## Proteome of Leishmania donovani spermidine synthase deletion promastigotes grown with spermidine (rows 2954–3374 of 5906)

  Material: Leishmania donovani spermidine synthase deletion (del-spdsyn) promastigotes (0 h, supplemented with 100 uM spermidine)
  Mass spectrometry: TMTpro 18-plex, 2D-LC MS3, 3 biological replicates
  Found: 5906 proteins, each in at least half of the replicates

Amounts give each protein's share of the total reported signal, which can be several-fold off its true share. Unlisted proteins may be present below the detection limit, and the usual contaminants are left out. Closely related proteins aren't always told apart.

  Uncharacterized protein (LDBPK_150300) | 36 ppm
  Uncharacterized protein (LDBPK_330950) | 36 ppm
  SMC hinge domain-containing protein (LDBPK_211580) | 36 ppm
  Uncharacterized protein (LDBPK_150740) | 36 ppm
  Uncharacterized protein (LDBPK_220820) | 36 ppm
  Choline transporter-like protein (LDBPK_140380) | 36 ppm
  Tubulin-folding cofactor C (LDBPK_190580) | 36 ppm
  Protein kinase, putative (LDBPK_050130) | 36 ppm
  Programmed cell death 6 protein-like protein (LDBPK_131500) | 36 ppm
  Uncharacterized protein (LDBPK_231470) | 36 ppm
  RRM domain-containing protein (LDBPK_312860) | 36 ppm
  Uncharacterized protein (LDBPK_044270) | 36 ppm
  Uncharacterized protein (LDBPK_330740) | 36 ppm
  Uncharacterized protein (LDBPK_323540) | 36 ppm
  Pre-mRNA-splicing factor 38 (LDBPK_201170) | 36 ppm
  Protein phosphatase type 1 regulator-like protein (LDBPK_051200) | 36 ppm
  tRNA(Phe) 7-((3-amino-3-carboxypropyl)-4-demethylwyosine(37)-N(4))-methyltransferase (LDBPK_323900) | 36 ppm
  RNA-editing complex protein MP100, putative (LDBPK_260820) | 36 ppm
  RNA helicase (LDBPK_342030) | 36 ppm
  Inositol-1,4,5-trisphosphate (IP3) 5-phosphatase, putative (LDBPK_111010) | 35 ppm
  WD domain, G-beta repeat family protein (LDBPK_290100) | 35 ppm
  Uncharacterized protein (LDBPK_320610) | 35 ppm
  Uncharacterized protein (LDBPK_365820) | 35 ppm
  Uncharacterized protein (LDBPK_262040) | 35 ppm
  Endonuclease III homolog (NTH1) | 35 ppm
  Uncharacterized protein (LDBPK_282150) | 35 ppm
  Uncharacterized protein (LDBPK_365250) | 35 ppm
  GOLD domain-containing protein (LDBPK_312820) | 35 ppm
  Ef-hand protein 5, putative (LDBPK_090960) | 35 ppm
  PlsC domain-containing protein (LDBPK_292520) | 35 ppm
  Ferrochelatase-like protein (LDBPK_171580) | 35 ppm
  Dynein arm light chain, putative (LDBPK_211260) | 35 ppm
  GST N-terminal domain-containing protein (LDBPK_120310) | 35 ppm
  SNARE protein, putative (LDBPK_190770) | 35 ppm
  Glycerophosphoryl diester phosphodiesterase, putative (LDBPK_282250) | 35 ppm
  DNA-directed DNA polymerase (LDBPK_131370) | 35 ppm
  Uncharacterized protein (LDBPK_030140) | 35 ppm
  Mitochondrial RNA binding protein, putative (LDBPK_323380) | 35 ppm
  RNA helicase, putative (LDBPK_365920) | 35 ppm
  CNH domain-containing protein (LDBPK_120910) | 35 ppm
  Bem46-like serine peptidase (LDBPK_354070) | 35 ppm
  Frataxin-like protein, mitochondrial (LDBPK_251090) | 35 ppm
  Cytochrome b5 1, putative (LDBPK_364910) | 35 ppm
  Glycosyl hydrolase, putative (LDBPK_365470) | 35 ppm
  AAA+ ATPase domain-containing protein (LDBPK_242310) | 35 ppm
  NAD-dependent protein deacylase (LDBPK_341900) | 35 ppm
  Alpha/beta hydrolase family protein (LDBPK_170720) | 35 ppm
  NPHP4 Ig-like domain-containing protein (LDBPK_252080) | 35 ppm
  Uncharacterized protein (LDBPK_101410) | 35 ppm
  Uncharacterized protein (LDBPK_353540) | 35 ppm
  Exocyst complex component Sec10 (LDBPK_230800) | 35 ppm
  Uncharacterized protein (LDBPK_361630) | 35 ppm
  Uncharacterized protein (LDBPK_353970) | 35 ppm
  Queuine tRNA-ribosyltransferase accessory subunit 2 (LDBPK_270030) | 35 ppm
  Cyclophilin, putative (LDBPK_161250) | 35 ppm
  Ring-box protein 1, putative (LDBPK_210040) | 35 ppm
  Calpain-like cysteine peptidase, putative (LDBPK_340300) | 35 ppm
  Tc-38 domain-containing protein (LDBPK_350160) | 35 ppm
  Uncharacterized protein (LDBPK_341250) | 35 ppm
  Cyclic nucleotide-binding domain-containing protein (LDBPK_291130) | 35 ppm
  Uncharacterized protein (LDBPK_365000) | 34 ppm
  Uncharacterized protein (LDBPK_280990) | 34 ppm
  AAA domain family protein (LDBPK_292210) | 34 ppm
  Peroxisomal biogenesis factor 11 (PEX11) family protein (LDBPK_353740) | 34 ppm
  Nodulin-like domain-containing protein (LDBPK_211930) | 34 ppm
  Putative tRNA (cytidine(32)/guanosine(34)-2'-O)-methyltransferase (LDBPK_020350) | 34 ppm
  SKIP_SNW domain-containing protein (LDBPK_151090) | 34 ppm
  DNA-direcetd RNA polymerase II, subunit 9, putative (LDBPK_280120) | 34 ppm
  Guanine nucleotide-binding protein subunit beta-like protein (LDBPK_301460) | 34 ppm
  Uncharacterized protein (LDBPK_070160) | 34 ppm
  Uncharacterized protein (LDBPK_130980) | 34 ppm
  SEC7 domain-containing protein (LDBPK_322890) | 34 ppm
  Protein kinase, putative (LDBPK_110060) | 34 ppm
  Uncharacterized protein (LDBPK_330460) | 34 ppm
  Uncharacterized protein (LDBPK_323530) | 34 ppm
  Alpha/beta hydrolase family protein (LDBPK_323600) | 34 ppm
  C2 domain-containing protein (LDBPK_290390) | 34 ppm
  Uncharacterized protein (LDBPK_302610) | 34 ppm
  TROVE domain-containing protein (LDBPK_261090) | 34 ppm
  Serine/threonine-protein kinase TOR (LDBPK_344160) | 34 ppm
  Uncharacterized protein (LDBPK_351940) | 34 ppm
  Ras-like small GTPases, putative (LDBPK_332530) | 34 ppm
  Protein kinase, putative (LDBPK_262540) | 34 ppm
  Uncharacterized protein (LDBPK_161110) | 34 ppm
  Uncharacterized protein (LDBPK_365080) | 34 ppm
  Similarity to endo-1-like protein (LDBPK_366850) | 34 ppm
  Uncharacterized protein (LDBPK_362150) | 34 ppm
  Uncharacterized protein (LDBPK_340980) | 34 ppm
  Uncharacterized protein (LDBPK_331650) | 34 ppm
  Exosome-associated protein 3 (LDBPK_060870) | 34 ppm
  Uncharacterized protein (LDBPK_290820) | 34 ppm
  Palmitoyltransferase (LDBPK_090690) | 34 ppm
  ATP-binding cassette protein subfamily H, member 1, putative (LDBPK_110040) | 34 ppm
  Uncharacterized protein (LDBPK_050560) | 34 ppm
  Uncharacterized protein (LDBPK_291490) | 34 ppm
  FAM13A-like domain-containing protein (LDBPK_350300) | 34 ppm
  Uncharacterized protein (LDBPK_240600) | 34 ppm
  NADH dehydrogenase [ubiquinone] 1 beta subcomplex subunit 7 (LDBPK_060700) | 34 ppm
  Vacuolar protein sorting complex subunit, putative (LDBPK_181080) | 34 ppm
  Qa-SNARE protein (LDBPK_320070) | 34 ppm
  Uncharacterized protein (LDBPK_230180) | 34 ppm
  PEROXIDASE_4 domain-containing protein (LDBPK_211900) | 34 ppm
  Kinetoplast-associated protein-like protein (LDBPK_312850) | 34 ppm
  Uncharacterized protein (LDBPK_262630) | 34 ppm
  Myo-inositol-1 phosphatase, putative (LDBPK_150940) | 34 ppm
  Poly(A)-specific ribonuclease (LDBPK_221480) | 34 ppm
  Phosphatidylethanolamine-binding protein, putative (LDBPK_321850) | 34 ppm
  J domain-containing protein (LDBPK_250570) | 34 ppm
  Lsm7p protein, putative (LDBPK_260010) | 34 ppm
  Rev7, putative (LDBPK_251740) | 34 ppm
  BAR domain-containing protein (LDBPK_310800) | 34 ppm
  Vacuolar protein sorting-associated protein 28 homolog (LDBPK_365400) | 34 ppm
  Uncharacterized protein (LDBPK_130470) | 34 ppm
  PSP1 C-terminal domain-containing protein (LDBPK_130580) | 33 ppm
  PPR repeat family protein (LDBPK_353000) | 33 ppm
  Uncharacterized protein (LDBPK_366830) | 33 ppm
  Uncharacterized protein (LDBPK_090920) | 33 ppm
  UBA domain-containing protein (LDBPK_241650) | 33 ppm
  Uncharacterized protein (LDBPK_211380) | 33 ppm
  DUF4833 domain-containing protein (LDBPK_210940) | 33 ppm
  Uncharacterized protein (LDBPK_201300) | 33 ppm
  Small nuclear ribonucleoprotein E (LDBPK_301270) | 33 ppm
  Uncharacterized protein (LDBPK_091220) | 33 ppm
  ADH_N domain-containing protein (LDBPK_040280) | 33 ppm
  CactinC_cactus domain-containing protein (LDBPK_282500) | 33 ppm
  Uncharacterized protein (LDBPK_330200) | 33 ppm
  Exoribonuclease 2, putative (LDBPK_361870) | 33 ppm
  Hypothetical_protein_conserved (LDBPK_311590) | 33 ppm
  Uncharacterized protein (LDBPK_365790) | 33 ppm
  Uncharacterized protein (LDBPK_311620) | 33 ppm
  Uncharacterized protein (LDBPK_170840) | 33 ppm
  Uncharacterized protein (LDBPK_333270) | 33 ppm
  J domain-containing protein (LDBPK_170050) | 33 ppm
  Uncharacterized protein (LDBPK_281790) | 33 ppm
  Complex1_LYR_dom domain-containing protein (LDBPK_251020) | 33 ppm
  AMP deaminase, putative (LDBPK_322690) | 33 ppm
  C-14 sterol reductase, putative (LDBPK_322470) | 33 ppm
  PPPDE domain-containing protein (LDBPK_321390) | 33 ppm
  Uncharacterized protein (LDBPK_352220) | 33 ppm
  Prefoldin subunit 4 (LDBPK_250850) | 33 ppm
  DREV methyltransferase, putative (LDBPK_301160) | 33 ppm
  Guanine nucleotide-binding protein subunit beta-like protein (LDBPK_330780) | 33 ppm
  Ubiquinone biosynthesis protein COQ4 homolog, mitochondrial (LDBPK_091500) | 33 ppm
  Uncharacterized protein (LDBPK_333030) | 33 ppm
  Uncharacterized protein (LDBPK_160460) | 33 ppm
  Uncharacterized protein (LDBPK_321890) | 33 ppm
  RAB3GAP2_N domain-containing protein (LDBPK_366010) | 33 ppm
  Mitogen-activated protein kinase (LDBPK_191480) | 33 ppm
  CLC-type chloride channel, putative (LDBPK_010180) | 33 ppm
  Pyr_redox_2 domain-containing protein (LDBPK_340290) | 33 ppm
  Uncharacterized protein (LDBPK_250430) | 33 ppm
  Cap-specific mRNA (nucleoside-2'-O-)-methyltransferase (LDBPK_353430) | 33 ppm
  Ankyrin repeats (3 copies) family protein (LDBPK_191110) | 33 ppm
  SBDS protein C-terminal domain family protein (LDBPK_341190) | 33 ppm
  Guanine nucleotide-binding protein subunit beta-like protein (LDBPK_362630) | 33 ppm
  Uncharacterized protein (LDBPK_100480) | 33 ppm
  Uncharacterized protein (LDBPK_250390) | 33 ppm
  Uncharacterized protein (LDBPK_342760) | 33 ppm
  TPT domain-containing protein (LDBPK_044290) | 33 ppm
  NADH:ubiquinone oxidoreductase 78 Kd subunit-like protein (LDBPK_181460) | 33 ppm
  Uncharacterized protein (LDBPK_130700) | 33 ppm
  Qa-SNARE protein, putative (LDBPK_070750) | 33 ppm
  Uncharacterized protein (LDBPK_220160) | 32 ppm
  Protein phosphatase (LDBPK_340770) | 32 ppm
  Uncharacterized protein (LDBPK_292160) | 32 ppm
  Uncharacterized protein (LDBPK_290300) | 32 ppm
  Uncharacterized protein (LDBPK_303140) | 32 ppm
  PPM-type phosphatase domain-containing protein (LDBPK_311340) | 32 ppm
  Serine/threonine-protein phosphatase (LDBPK_340900) | 32 ppm
  Uncharacterized protein (LDBPK_250930) | 32 ppm
  Mitogen-activated protein kinase (LDBPK_366760) | 32 ppm
  SET domain-containing protein (LDBPK_080820) | 32 ppm
  GDP-mannose 4,6 dehydratase, putative (LDBPK_262240) | 32 ppm
  J domain-containing protein (LDBPK_240070) | 32 ppm
  HECT-type E3 ubiquitin transferase (LDBPK_300970) | 32 ppm
  Uncharacterized protein (LDBPK_350180) | 32 ppm
  Inorganic diphosphatase (LDBPK_030890) | 32 ppm
  Ubiquitin carboxyl-terminal hydrolase (LDBPK_271170) | 32 ppm
  Uncharacterized protein (LDBPK_070690) | 32 ppm
  Uncharacterized protein (LDBPK_351300) | 32 ppm
  Dopey_N domain-containing protein (LDBPK_323610) | 32 ppm
  Sm domain-containing protein (LDBPK_050540) | 32 ppm
  Uncharacterized protein (LDBPK_331220) | 32 ppm
  Nodulin-like domain-containing protein (LDBPK_110680) | 32 ppm
  Uncharacterized protein (LDBPK_231790) | 32 ppm
  GRAM domain-containing protein (LDBPK_170750) | 32 ppm
  Uncharacterized protein (LDBPK_181550) | 32 ppm
  Ribonuclease, putative (LDBPK_352390) | 32 ppm
  PIG-H domain-containing protein (LDBPK_080160) | 32 ppm
  PA26 p53-induced protein (Sestrin) family protein (LDBPK_180660) | 32 ppm
  Uncharacterized protein (LDBPK_352540) | 32 ppm
  Uncharacterized protein (LDBPK_367000) | 32 ppm
  DNAJ domain protein, putative (LDBPK_301790) | 32 ppm
  Mismatch repair protein MSH3, putative (LDBPK_151470) | 32 ppm
  Centrin, putative (LDBPK_342160) | 32 ppm
  Uncharacterized protein (LDBPK_242000) | 32 ppm
  Uncharacterized protein (LDBPK_333170) | 32 ppm
  DUF4201 domain-containing protein (LDBPK_140880) | 32 ppm
  NADPH-cytochrome p450 reductase-like protein (LDBPK_342500) | 32 ppm
  Uncharacterized protein (LDBPK_332180) | 32 ppm
  Quinone oxidoreductase-like protein (LDBPK_231050) | 32 ppm
  RanBP2-type domain-containing protein (LDBPK_361480) | 32 ppm
  S-phase kinase-associated protein, putative (LDBPK_111200) | 32 ppm
  Uncharacterized protein (LDBPK_180860) | 32 ppm
  Uncharacterized protein (LDBPK_360900) | 32 ppm
  Uncharacterized protein (LDBPK_150580) | 32 ppm
  Calponin-homology (CH) domain-containing protein (LDBPK_341200) | 32 ppm
  DNA replication licensing factor MCM6 (LDBPK_282550) | 31 ppm
  Uncharacterized protein (LDBPK_221040) | 31 ppm
  PseudoU_synth_2 domain-containing protein (LDBPK_301530) | 31 ppm
  Protein kinase-like protein (LDBPK_271860) | 31 ppm
  Tetratricopeptide repeat family protein (LDBPK_050410) | 31 ppm
  IQ calmodulin-binding motif family protein (LDBPK_364280) | 31 ppm
  Uncharacterized protein (LDBPK_040800) | 31 ppm
  Enkurin domain-containing protein (LDBPK_050730) | 31 ppm
  Flagellar attachment zone protein 1 conserved domain-containing protein (LDBPK_221170) | 31 ppm
  Kinesin K39, putative (LDBPK_141180) | 31 ppm
  Kinesin, putative (LDBPK_220780) | 31 ppm
  J domain-containing protein (LDBPK_313220) | 31 ppm
  Uncharacterized protein (LDBPK_320390) | 31 ppm
  Uncharacterized protein (LDBPK_211090) | 31 ppm
  Hypothetical_protein_conserved (LDBPK_181150) | 31 ppm
  Small nuclear ribonucleaoprotein, putative (LDBPK_360570) | 31 ppm
  Uncharacterized protein (LDBPK_303060) | 31 ppm
  Uncharacterized protein (LDBPK_324110) | 31 ppm
  Uncharacterized protein (LDBPK_342740) | 31 ppm
  Leucine carboxyl methyltransferase 2 (LDBPK_352990) | 31 ppm
  Uncharacterized protein (LDBPK_200650) | 31 ppm
  Uncharacterized protein (LDBPK_281010) | 31 ppm
  Cryptococcal mannosyltransferase 1 family protein (LDBPK_130910) | 31 ppm
  Uncharacterized protein (LDBPK_300240) | 31 ppm
  Uncharacterized protein (LDBPK_362440) | 31 ppm
  Uncharacterized protein (LDBPK_130970) | 31 ppm
  Uncharacterized protein (LDBPK_231480) | 31 ppm
  Uncharacterized protein (LDBPK_331250) | 31 ppm
  Ribosomal_L16 domain-containing protein (LDBPK_141010) | 31 ppm
  Component of oligomeric Golgi complex 3 (LDBPK_361810) | 31 ppm
  FYVE-type domain-containing protein (LDBPK_362570) | 31 ppm
  Uncharacterized protein (LDBPK_311270) | 31 ppm
  PINc domain-containing protein (LDBPK_191200) | 31 ppm
  Uncharacterized protein (LDBPK_363000) | 31 ppm
  Uncharacterized protein (LDBPK_160520) | 31 ppm
  Nucleoside diphosphate kinase, putative (LDBPK_353910) | 31 ppm
  Uncharacterized protein (LDBPK_221150) | 31 ppm
  RING-type domain-containing protein (LDBPK_170450) | 31 ppm
  Uncharacterized protein (LDBPK_331990) | 31 ppm
  CDC16, putative (LDBPK_300740) | 31 ppm
  Uncharacterized protein (LDBPK_360520) | 31 ppm
  Uncharacterized protein (LDBPK_051130) | 31 ppm
  Uncharacterized protein (LDBPK_343320) | 31 ppm
  Uncharacterized protein (LDBPK_350290) | 31 ppm
  Cap-specific mRNA (nucleoside-2'-O-)-methyltransferase 1 (LDBPK_366970) | 30 ppm
  Uncharacterized protein (LDBPK_350730) | 30 ppm
  Calpain-like cysteine peptidase, putative (LDBPK_302040) | 30 ppm
  PRP38 family, putative (LDBPK_251330) | 30 ppm
  Uncharacterized protein (LDBPK_200730) | 30 ppm
  Uncharacterized protein (LDBPK_342150) | 30 ppm
  Uncharacterized protein (LDBPK_280320) | 30 ppm
  Dual specificity protein phosphatase, putative (LDBPK_210760) | 30 ppm
  Uncharacterized protein (LDBPK_251250) | 30 ppm
  Uncharacterized protein (LDBPK_030510) | 30 ppm
  Uncharacterized protein (LDBPK_330710) | 30 ppm
  protein-tyrosine-phosphatase (LDBPK_091310) | 30 ppm
  Non-specific serine/threonine protein kinase (LDBPK_250900) | 30 ppm
  Uncharacterized protein (LDBPK_242010) | 30 ppm
  BRCA-2_OB1 domain-containing protein (LDBPK_200070) | 30 ppm
  Uncharacterized protein (LDBPK_101400) | 30 ppm
  Amastin surface glycofamily protein (LDBPK_080650) | 30 ppm
  Bifunctional lysine-specific demethylase and histidyl-hydroxylase (LDBPK_310250) | 30 ppm
  Tubulin-specific chaperone A (LDBPK_323130) | 30 ppm
  Isy1-like splicing family, putative (LDBPK_070020) | 30 ppm
  FCP1 homology domain-containing protein (LDBPK_330840) | 30 ppm
  Uncharacterized protein (LDBPK_160980) | 30 ppm
  Uncharacterized protein (LDBPK_281980) | 30 ppm
  Acid phosphatase, putative (LDBPK_362600) | 30 ppm
  PDZ domain-containing protein (LDBPK_040710) | 30 ppm
  Uncharacterized protein (LDBPK_352010) | 30 ppm
  Pentatricopeptide repeat domain family protein (LDBPK_292130) | 30 ppm
  Uncharacterized protein (LDBPK_030740) | 30 ppm
  Vesicle transport protein (LDBPK_250060) | 30 ppm
  Kinesin, putative (LDBPK_252030) | 30 ppm
  RIBOSOMAL_L9 domain-containing protein (LDBPK_080250) | 30 ppm
  Uncharacterized protein (LDBPK_160990) | 30 ppm
  Carnitine palmitoyltransferase-like protein (LDBPK_220190) | 30 ppm
  Flagellar attachment zone protein 1 conserved domain-containing protein (LDBPK_211460) | 30 ppm
  Uncharacterized protein (LDBPK_324060) | 30 ppm
  Uncharacterized protein (LDBPK_351460) | 30 ppm
  Dus domain-containing protein (LDBPK_170400) | 30 ppm
  Uncharacterized protein (LDBPK_323680) | 30 ppm
  DUF1736 domain-containing protein (LDBPK_220090) | 30 ppm
  Amastin-like surface protein-like protein (LDBPK_300930) | 30 ppm
  Uncharacterized protein (LDBPK_340100) | 30 ppm
  ABC transporter-like protein (LDBPK_322190) | 30 ppm
  DNA polymerase alpha subunit B (LDBPK_321800) | 30 ppm
  L-ribulokinase, putative (LDBPK_360060) | 29 ppm
  Uncharacterized protein (LDBPK_363120) | 29 ppm
  Protein kinase, putative (LDBPK_151180) | 29 ppm
  Uncharacterized protein (LDBPK_081080) | 29 ppm
  Uncharacterized protein (LDBPK_282110) | 29 ppm
  PPIase cyclophilin-type domain-containing protein (LDBPK_180880) | 29 ppm
  CAF1 ribonuclease family protein (LDBPK_366630) | 29 ppm
  Succinyl-coa:3-ketoacid-coenzyme a transferase-like protein (LDBPK_301910) | 29 ppm
  Phospholipid/glycerol acyltransferase domain-containing protein (LDBPK_090540) | 29 ppm
  DNA-directed RNA polymerases I, II, and III subunit RPABC3 (LDBPK_280870) | 29 ppm
  Uncharacterized protein (LDBPK_366270) | 29 ppm
  Cnd3 domain-containing protein (LDBPK_292760) | 29 ppm
  Uncharacterized protein (LDBPK_251870) | 29 ppm
  SURP motif domain-containing protein (LDBPK_251440) | 29 ppm
  U6 snRNA-associated Sm-like protein LSm4 (LSM4) | 29 ppm
  PCIF1_WW domain-containing protein (LDBPK_242080) | 29 ppm
  Superoxide dismutase, putative (LDBPK_302780) | 29 ppm
  LisH domain-containing protein (LDBPK_341460) | 29 ppm
  Mcl1_mid domain-containing protein (LDBPK_120065) | 29 ppm
  Uncharacterized protein (LDBPK_120410) | 29 ppm
  Uncharacterized protein (LDBPK_210090) | 29 ppm
  Uncharacterized protein (LDBPK_180850) | 29 ppm
  Uncharacterized protein (LDBPK_342590) | 29 ppm
  Uncharacterized protein (LDBPK_020220) | 29 ppm
  CNNM transmembrane domain-containing protein (LDBPK_180140) | 29 ppm
  Zinc-finger protein, conserved (LDBPK_302370) | 29 ppm
  Uncharacterized protein (LDBPK_141570) | 29 ppm
  CLP1_P domain-containing protein (LDBPK_363900) | 29 ppm
  Uncharacterized protein (LDBPK_091620) | 29 ppm
  SPRY domain-containing protein (LDBPK_311390) | 29 ppm
  Uncharacterized protein (LDBPK_302630) | 29 ppm
  Uncharacterized protein (LDBPK_300520) | 29 ppm
  Expression-site associated gene (ESAG3), putative (LDBPK_331390) | 29 ppm
  WW domain-containing protein (LDBPK_171240) | 29 ppm
  Uncharacterized protein (LDBPK_141330) | 29 ppm
  Dynein-light chain-protein, putative (LDBPK_180730) | 29 ppm
  PDZ domain-containing protein (LDBPK_180770) | 29 ppm
  VPS9 domain-containing protein (LDBPK_364890) | 29 ppm
  Uncharacterized protein (LDBPK_311760) | 29 ppm
  ESCRT-II complex subunit family protein (LDBPK_360330) | 29 ppm
  Uncharacterized protein (LDBPK_333010) | 29 ppm
  Uncharacterized protein (LDBPK_010060) | 29 ppm
  Transport protein particle (TRAPP) subunit, putative (LDBPK_353370) | 29 ppm
  Uncharacterized protein (LDBPK_366880) | 29 ppm
  Uncharacterized protein (LDBPK_333280) | 29 ppm
  AB hydrolase-1 domain-containing protein (LDBPK_261500) | 29 ppm
  Succinyl-coa:3-ketoacid-coenzyme a transferase-like protein (LDBPK_301920) | 28 ppm
  Uncharacterized protein (LDBPK_271270) | 28 ppm
  Uncharacterized protein (LDBPK_091590) | 28 ppm
  Uncharacterized protein (LDBPK_270960) | 28 ppm
  Uncharacterized protein (LDBPK_260240) | 28 ppm
  Uncharacterized protein (LDBPK_111120) | 28 ppm
  Centrin, putative (LDBPK_366370) | 28 ppm
  Uncharacterized protein (LDBPK_322490) | 28 ppm
  Mitochondrial inner membrane protease ATP23 (LDBPK_361770) | 28 ppm
  Calcineurin B subunit, putative (LDBPK_211990) | 28 ppm
  Uncharacterized protein (LDBPK_010210) | 28 ppm
  Uncharacterized protein (LDBPK_151160) | 28 ppm
  Uncharacterized protein (LDBPK_220980) | 28 ppm
  Uncharacterized protein (LDBPK_330070) | 28 ppm
  Uncharacterized protein (LDBPK_362330) | 28 ppm
  Clu domain-containing protein (LDBPK_161750) | 28 ppm
  Uncharacterized protein (LDBPK_080120) | 28 ppm
  Uncharacterized protein (LDBPK_283150) | 28 ppm
  Uncharacterized protein (LDBPK_210930) | 28 ppm
  Kinesin, putative (LDBPK_190680) | 28 ppm
  PKS_ER domain-containing protein (LDBPK_291100) | 28 ppm
  SET domain-containing protein (LDBPK_270160) | 28 ppm
  Uncharacterized protein (LDBPK_261820) | 28 ppm
  Aldehyde dehydrogenase, putative (LDBPK_361840) | 28 ppm
  GOLD domain-containing protein (LDBPK_311120) | 28 ppm
  Uncharacterized protein (LDBPK_313170) | 28 ppm
  PPR_long domain-containing protein (LDBPK_365040) | 28 ppm
  DEAH-box RNA helicase, putative (LDBPK_360930) | 28 ppm
  RNA editing comple protein MP63 (LDBPK_367260) | 28 ppm
  RNA-editing substrate-binding complex 8 protein HEAT repeats domain-containing protein (LDBPK_364990) | 28 ppm
  Calcium-transporting ATPase, putative (LDBPK_331060) | 28 ppm
  Formin, putative (LDBPK_171040) | 28 ppm
  Acyl-CoA oxidase, putative (LDBPK_272210) | 28 ppm
  Phosphoglycan beta 1,3 galactosyltransferase (LDBPK_020170) | 28 ppm
  Homoserine dehydrogenase (LDBPK_070420) | 28 ppm
  ATP-binding cassette protein subfamily C, member 2, putative (LDBPK_230240) | 28 ppm
  Proteasome 26S non-ATPase subunit 9, putative (LDBPK_160300) | 28 ppm
  Dynein regulatory complex protein 10 (LDBPK_161490) | 28 ppm
  Uncharacterized protein (LDBPK_050860) | 28 ppm
  Protein kinase, putative (LDBPK_151630) | 28 ppm
  Uncharacterized protein (LDBPK_355020) | 28 ppm
  Uncharacterized protein (LDBPK_361190) | 28 ppm
  Calpain, putative (LDBPK_210170) | 28 ppm
  Uncharacterized protein (LDBPK_200600) | 28 ppm
  Uncharacterized protein (LDBPK_363420) | 28 ppm
  RNA editing complex protein MP46 (LDBPK_332090) | 27 ppm
  Guanine nucleotide-binding protein subunit beta-like protein (LDBPK_342510) | 27 ppm
  Uncharacterized protein (LDBPK_301890) | 27 ppm
  PIH1 domain-containing protein (LDBPK_191470) | 27 ppm
  RNA editing 3' terminal uridylyl transferase 2 (LDBPK_260380) | 27 ppm
  ELMO domain-containing protein (LDBPK_191600) | 27 ppm
  Uncharacterized protein (LDBPK_070120) | 27 ppm
  GTPase Der (LDBPK_260260) | 27 ppm
  Uncharacterized protein (LDBPK_090340) | 27 ppm
  Uncharacterized protein (LDBPK_290740) | 27 ppm
  Uncharacterized protein (LDBPK_120640) | 27 ppm
  Mitochondrial pyruvate carrier (LDBPK_141560) | 27 ppm
  Uncharacterized protein (LDBPK_110800) | 27 ppm
  Uncharacterized protein (LDBPK_271020) | 27 ppm
  Uncharacterized protein (LDBPK_302890) | 27 ppm
  Katanin p60 ATPase-containing subunit A1 (KATNA1) | 27 ppm
  Uncharacterized protein (LDBPK_290730) | 27 ppm
  Component of oligomeric Golgi complex 2 (LDBPK_366300) | 27 ppm
  Signal peptide peptidase, putative (LDBPK_290990) | 27 ppm
  Uncharacterized protein (LDBPK_303680) | 27 ppm
  Rhomboid-like protein (LDBPK_040850) | 27 ppm
  ARF-like 2-binding protein, putative (LDBPK_180120) | 27 ppm
  Uncharacterized protein (LDBPK_151520) | 27 ppm
  Uncharacterized protein (LDBPK_310220) | 27 ppm
  BILBO1 N-terminal domain-containing protein (LDBPK_281360) | 27 ppm
  Unc104-like kinesin, putative (LDBPK_332690) | 27 ppm
  t-SNARE coiled-coil homology domain-containing protein (LDBPK_364840) | 27 ppm
  Surface antigen-like protein (LDBPK_050900) | 27 ppm
  Cyclin-dependent kinases regulatory subunit (LDBPK_323940) | 27 ppm
  Uncharacterized protein (LDBPK_040920) | 27 ppm
  Uncharacterized protein (LDBPK_020250) | 27 ppm
  Uncharacterized protein (LDBPK_161200) | 27 ppm
  GPI mannosyltransferase 1 (LDBPK_302030) | 27 ppm
  Protein kinase, putative (LDBPK_251620) | 27 ppm
  Uncharacterized protein (LDBPK_364550) | 27 ppm
  SHQ1 domain-containing protein (LDBPK_323960) | 27 ppm